Danio rerio cd2bp2 – CD2 (cytoplasmic tail)-binding protein 2

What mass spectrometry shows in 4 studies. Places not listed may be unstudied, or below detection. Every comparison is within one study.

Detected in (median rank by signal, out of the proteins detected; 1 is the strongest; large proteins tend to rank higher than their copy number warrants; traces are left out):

liver  no. 2400 of 5200 (1 study)
larval trunk  no. 2700 of 5700 (1 study)
larva  no. 3800 of 6000 (1 study)
PAC2 cells  no. 4300 of 6400 (1 study)